Title: Profilin (TGGT1_293690) in Toxoplasma gondii

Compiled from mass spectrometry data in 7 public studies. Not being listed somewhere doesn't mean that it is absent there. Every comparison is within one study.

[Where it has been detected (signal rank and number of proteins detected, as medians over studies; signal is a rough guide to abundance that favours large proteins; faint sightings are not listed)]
  cultured cells; no. 77 of 2600 (1 study)
  tachyzoites; no. 160 of 4400 (3 studies, 110 to 290)

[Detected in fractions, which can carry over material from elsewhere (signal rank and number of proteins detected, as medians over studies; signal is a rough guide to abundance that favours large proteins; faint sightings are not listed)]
  tachyzoites, vesicle-depleted supernatant; no. 65 of 510 (1 study)
  tachyzoites, secreted proteins; no. 100 of 610 (1 study)
  tachyzoites, cytoskeleton; no. 200 of 980 (1 study)

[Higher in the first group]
  Toxoplasma gondii infection vs uninfected [cultured human cells]: quantified only in infected (n=6)